== DSCC1, DNA replication and sister chromatid cohesion 1 in Chlorocebus sabaeus ==

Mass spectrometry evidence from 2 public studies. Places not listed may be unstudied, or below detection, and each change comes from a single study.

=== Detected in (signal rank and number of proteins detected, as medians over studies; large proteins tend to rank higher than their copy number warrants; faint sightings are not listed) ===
- Vero E6 cells: #2000 of 6100 (1 study)
- Vero E6 cells (Chlorocebus sabaeus with Severe acute respiratory syndrome coronavirus 2): #2000 of 6100 (1 study)
- COS-7 cells: #3200 of 7900 (1 study)